# A0A3Q2UEF8 Uncharacterized protein in Gallus gallus

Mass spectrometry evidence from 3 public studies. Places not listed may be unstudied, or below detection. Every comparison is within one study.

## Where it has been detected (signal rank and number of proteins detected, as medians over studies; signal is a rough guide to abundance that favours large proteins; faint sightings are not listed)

- bursa of Fabricius (Gallus gallus with Reticuloendotheliosis virus)	no. 3200 of 5600 (1 study)
- midbrain	no. 3300 of 5800 (1 study)
- chondrogenic micromass culture	no. 3600 of 5900 (1 study)

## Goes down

- chondrogenic micromass cultures from chicken embryonic limb bud chondroprogenitor cells; day 15 vs day 1 of chondrogenic culture: 1.7× (n=3)